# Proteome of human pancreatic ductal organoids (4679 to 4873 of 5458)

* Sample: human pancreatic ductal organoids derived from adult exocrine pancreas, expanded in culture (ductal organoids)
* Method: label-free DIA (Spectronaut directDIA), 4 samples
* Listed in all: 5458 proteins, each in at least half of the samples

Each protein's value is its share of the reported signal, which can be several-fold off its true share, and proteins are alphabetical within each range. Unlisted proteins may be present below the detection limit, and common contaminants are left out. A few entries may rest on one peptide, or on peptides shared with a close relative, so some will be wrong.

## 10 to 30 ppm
* AMACR (Alpha-methylacyl-CoA racemase)
* APLP2 (Amyloid beta precursor like protein 2)
* APOL2 (Apolipoprotein L2)
* ARAP1 (Arf-GAP with Rho-GAP domain, ANK repeat and PH domain-containing protein 1)
* ARIH1 (E3 ubiquitin-protein ligase ARIH1)
* ARMC9 (LisH domain-containing protein ARMC9)
* ARMCX2 (Armadillo repeat-containing X-linked protein 2)
* ATE1 (Arginyl-tRNA--protein transferase 1)
* ATG4B (Cysteine protease ATG4B)
* ATP6AP1 (V-type proton ATPase subunit S1)
* ATP6V0A2 (V-type proton ATPase 116 kDa subunit a 2)
* ATRX (Transcriptional regulator ATRX)
* BRAT1 (Integrator complex assembly factor BRAT1)
* C11orf52 (Uncharacterized protein C11orf52)
* C2orf72 (Uncharacterized protein C2orf72)
* CAMLG (Guided entry of tail-anchored proteins factor CAMLG)
* CAPN7 (Calpain-7)
* CCDC126 (Coiled-coil domain-containing protein 126)
* CCNT1 (Cyclin-T1)
* CDAN1 (Codanin-1)
* CDK12 (Cyclin-dependent kinase 12)
* CEP43 (Centrosomal protein 43)
* CEP55 (Centrosomal protein of 55 kDa)
* CLASP1 (CLIP-associating protein 1)
* CLK3 (Dual specificity protein kinase CLK3)
* CNOT10 (CCR4-NOT transcription complex subunit 10)
* CNPY4 (Protein canopy homolog 4)
* COL17A1 (Collagen alpha-1(XVII) chain)
* CPA2 (Carboxypeptidase A2)
* CTDP1 (RNA polymerase II subunit A C-terminal domain phosphatase)
* CUSTOS (Protein CUSTOS)
* DEF6 (Differentially expressed in FDCP 6 homolog)
* DFFB (DNA fragmentation factor subunit beta)
* DHX32 (Putative pre-mRNA-splicing factor ATP-dependent RNA helicase DHX32)
* DICER1 (Endoribonuclease Dicer)
* DIS3L2 (DIS3-like exonuclease 2)
* DNAJB2 (DnaJ homolog subfamily B member 2)
* DPH1 (2-(3-amino-3-carboxypropyl)histidine synthase subunit 1)
* EEPD1 (Endonuclease/exonuclease/phosphatase family domain-containing protein 1)
* EFR3A (Protein EFR3 homolog A)
* EHMT1 (Histone-lysine N-methyltransferase EHMT1)
* EML1 (Echinoderm microtubule-associated protein-like 1)
* ETFRF1 (Electron transfer flavoprotein regulatory factor 1)
* EYA3 (Protein phosphatase EYA3)
* FAAH (Fatty-acid amide hydrolase 1)
* FAR1 (Fatty acyl-CoA reductase 1)
* FBXO6 (F-box only protein 6)
* FBXO7 (F-box only protein 7)
* FHIT (Bis(5'-adenosyl)-triphosphatase)
* FMOD (Fibromodulin)
* FOSL2 (Fos-related antigen 2)
* GATAD2B (Transcriptional repressor p66-beta)
* GBP2 (Guanylate-binding protein 2)
* GCC1 (GRIP and coiled-coil domain-containing protein 1)
* GFER (FAD-linked sulfhydryl oxidase ALR)
* GGACT (Gamma-glutamylaminecyclotransferase)
* GIT1 (ARF GTPase-activating protein GIT1)
* GLMN (Glomulin)
* GOLIM4 (Golgi integral membrane protein 4)
* GPN1 (GPN-loop GTPase 1)
* GRAMD4 (GRAM domain-containing protein 4)
* GRB10 (Growth factor receptor-bound protein 10)
* GTF2A2 (Transcription initiation factor IIA subunit 2)
* GTF2E1 (General transcription factor IIE subunit 1)
* HIF1AN (Hypoxia-inducible factor 1-alpha inhibitor)
* HLA-H (Putative HLA class I histocompatibility antigen, alpha chain H)
* HMCES (Abasic site processing protein HMCES)
* HMCN1 (Hemicentin-1)
* IFITM3 (Interferon-induced transmembrane protein 3)
* ILKAP (Integrin-linked kinase-associated serine/threonine phosphatase 2C)
* INPPL1 (Phosphatidylinositol 3,4,5-trisphosphate 5-phosphatase 2)
* INTS4 (Integrator complex subunit 4)
* IRF2BPL (Probable E3 ubiquitin-protein ligase IRF2BPL)
* LAMC2 (Laminin subunit gamma-2)
* LEO1 (RNA polymerase-associated protein LEO1)
* LETMD1 (LETM1 domain-containing protein 1)
* LGALS9 (Galectin-9)
* LMAN2L (VIP36-like protein)
* LMTK2 (Serine/threonine-protein kinase LMTK2)
* LRRC8E (Volume-regulated anion channel subunit LRRC8E)
* MAP2 (Microtubule-associated protein 2)
* MBNL1 (Muscleblind-like protein 1)
* ME3 (NADP-dependent malic enzyme, mitochondrial)
* MED4 (Mediator of RNA polymerase II transcription subunit 4)
* MIOS (GATOR2 complex protein MIOS)
* MLYCD (Malonyl-CoA decarboxylase, mitochondrial)
* MMTAG2 (Multiple myeloma tumor-associated protein 2)
* MNDA (Myeloid cell nuclear differentiation antigen)
* MPG (DNA-3-methyladenine glycosylase)
* MRPL51 (Large ribosomal subunit protein mL51)
* MTA1 (Metastasis-associated protein MTA1)
* NDC80 (Kinetochore protein NDC80 homolog)
* NDUFA4L2 (NADH dehydrogenase [ubiquinone] 1 alpha subcomplex subunit 4-like 2)
* NEDD4 (E3 ubiquitin-protein ligase NEDD4)
* NEK6 (Serine/threonine-protein kinase Nek6)
* NF1 (Neurofibromin)
* NMI (N-myc-interactor)
* NOSIP (Nitric oxide synthase-interacting protein)
* NR2F6 (Nuclear receptor subfamily 2 group F member 6)
* NUDT15 (Nucleotide triphosphate diphosphatase NUDT15)
* ORC2 (Origin recognition complex subunit 2)
* ORMDL3 (ORM1-like protein 3)
* OTUD6B (Deubiquitinase OTUD6B)
* OXR1 (Oxidation resistance protein 1)
* PAFAH2 (Platelet-activating factor acetylhydrolase 2, cytoplasmic)
* PAG1 (Phosphoprotein associated with glycosphingolipid-enriched microdomains 1)
* PAK4 (Serine/threonine-protein kinase PAK 4)
* PARD3 (Partitioning defective 3 homolog)
* PARS2 (Probable proline--tRNA ligase, mitochondrial)
* PDCL (Phosducin-like protein)
* PDP1 ([Pyruvate dehydrogenase [acetyl-transferring]]-phosphatase 1, mitochondrial)
* PDSS2 (All trans-polyprenyl-diphosphate synthase PDSS2)
* PEX16 (Peroxisomal membrane protein PEX16)
* PHF6 (PHD finger protein 6)
* PIGN (GPI ethanolamine phosphate transferase 1)
* PLEKHG3 (Pleckstrin homology domain-containing family G member 3)
* PLPP6 (Polyisoprenoid diphosphate/phosphate phosphohydrolase PLPP6)
* PLSCR1 (Phospholipid scramblase 1)
* POGLUT3 (Protein O-glucosyltransferase 3)
* PPIAL4A (Peptidyl-prolyl cis-trans isomerase A-like 4A)
* PPP1R10 (Serine/threonine-protein phosphatase 1 regulatory subunit 10)
* PRPF39 (Pre-mRNA-processing factor 39)
* PRXL2B (Prostamide/prostaglandin F synthase)
* PTEN (Phosphatidylinositol 3,4,5-trisphosphate 3-phosphatase and dual-specificity protein phosphatase PTEN)
* PTP4A2 (Protein tyrosine phosphatase type IVA 2)
* RAB38 (Ras-related protein Rab-38)
* RASSF6 (Ras association domain-containing protein 6)
* RBKS (Ribokinase)
* RBM26 (RNA-binding protein 26)
* RBM7 (RNA-binding protein 7)
* RBPMS (RNA-binding protein with multiple splicing)
* RNASEH2C (Ribonuclease H2 subunit C)
* RNASEL (2-5A-dependent ribonuclease)
* RNF13 (E3 ubiquitin-protein ligase RNF13)
* RNF20 (E3 ubiquitin-protein ligase BRE1A)
* RNF31 (E3 ubiquitin-protein ligase RNF31)
* RPS6KB1 (Ribosomal protein S6 kinase beta-1)
* RRP1B (Ribosomal RNA processing protein 1 homolog B)
* RSF1 (Remodeling and spacing factor 1)
* RWDD2B (RWD domain-containing protein 2B)
* SAAL1 (Protein SAAL1)
* SAP30 (Histone deacetylase complex subunit SAP30)
* SCAF1 (Splicing factor, arginine/serine-rich 19)
* SEPHS2 (Selenide, water dikinase 2)
* SERF2 (Small EDRK-rich factor 2)
* SLC20A2 (Sodium-dependent phosphate transporter 2)
* SLC25A46 (Mitochondrial outer membrane protein SLC25A46)
* SLC35B1 (Solute carrier family 35 member B1)
* SMARCA2 (SWI/SNF-related matrix-associated actin-dependent regulator of chromatin subfamily A member 2)
* SPAG1 (Sperm-associated antigen 1)
* SPART (Spartin)
* SPOUT1 (28S rRNA (uridine-N(3))-methyltransferase)
* STAP2 (Signal-transducing adaptor protein 2)
* STAT5B (Signal transducer and activator of transcription 5B)
* STK38 (Serine/threonine-protein kinase 38)
* STN1 (CST complex subunit STN1)
* SURF6 (Surfeit locus protein 6)
* SYS1 (Protein SYS1 homolog)
* TAOK1 (Serine/threonine-protein kinase TAO1)
* TATDN1 (Deoxyribonuclease TATDN1)
* TCF25 (Ribosome quality control complex subunit TCF25)
* TCIM (Transcriptional and immune response regulator)
* TERF2 (Telomeric repeat-binding factor 2)
* TIMM10B (Mitochondrial import inner membrane translocase subunit Tim10 B)
* TIMP2 (Metalloproteinase inhibitor 2)
* TMEM14C (Transmembrane protein 14C)
* TMEM222 (Transmembrane protein 222)
* TMEM50B (Transmembrane protein 50B)
* TMEM68 (DGAT1/2-independent enzyme synthesizing storage lipids)
* TMLHE (Trimethyllysine dioxygenase, mitochondrial)
* TNFAIP8 (Tumor necrosis factor alpha-induced protein 8)
* TNIK (TRAF2 and NCK-interacting protein kinase)
* TPRKB (EKC/KEOPS complex subunit TPRKB)
* TRMT2A (tRNA (uracil-5-)-methyltransferase homolog A)
* TRMT61B (tRNA (adenine(58)-N(1))-methyltransferase, mitochondrial)
* TRUB1 (Pseudouridylate synthase TRUB1)
* TSEN34 (tRNA-splicing endonuclease subunit Sen34)
* TTC13 (Tetratricopeptide repeat protein 13)
* TTC39C (Tetratricopeptide repeat protein 39C)
* TTC9C (Tetratricopeptide repeat protein 9C)
* TTPAL (Alpha-tocopherol transfer protein-like)
* TXNDC9 (Thioredoxin domain-containing protein 9)
* UAP1L1 (UDP-N-acetylhexosamine pyrophosphorylase-like protein 1)
* UBA7 (Ubiquitin-like modifier-activating enzyme 7)
* UBR1 (E3 ubiquitin-protein ligase UBR1)
* USH1C (Harmonin)
* USP48 (Ubiquitin carboxyl-terminal hydrolase 48)
* VAMP2 (Vesicle-associated membrane protein 2)
* VEZF1 (Vascular endothelial zinc finger 1)
* VEZT (Vezatin)
* VPS13A (Intermembrane lipid transfer protein VPS13A)
* VPS13D (Intermembrane lipid transfer protein VPS13D)
* VPS18 (Vacuolar protein sorting-associated protein 18 homolog)
* ZFYVE1 (Zinc finger FYVE domain-containing protein 1)
* ZNF330 (Zinc finger protein 330)